**H2afy2 Histone H2A in Mus musculus**

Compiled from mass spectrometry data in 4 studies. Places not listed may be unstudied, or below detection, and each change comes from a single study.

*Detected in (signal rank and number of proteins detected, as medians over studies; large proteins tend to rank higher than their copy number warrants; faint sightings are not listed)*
* tendon — #790 of 2300 (1 study)
* ML-1 cells — #4500 of 7000 (1 study)

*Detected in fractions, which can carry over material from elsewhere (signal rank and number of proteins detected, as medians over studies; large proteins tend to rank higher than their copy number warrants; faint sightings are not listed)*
* forebrain excitatory neurons, nucleus — #150 of 2100 (1 study)

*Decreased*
* mouse E14Tg2a embryonic stem cells | serum/LIF steady state vs 2iL ground state | 2.8-fold (n=3)
* mouse E14Tg2a embryonic stem cells | epiblast-like stem cells (72 h) vs 2iL ground state | 2-fold (n=3)
* mouse E14Tg2a embryonic stem cells | 2iL to serum/LIF for 1 day vs 2iL | 2.2-fold (n=3)
* mouse E14Tg2a embryonic stem cells | 2iL to serum/LIF for 3 days vs 2iL | 3.4-fold (n=3); this study has 2 more such comparisons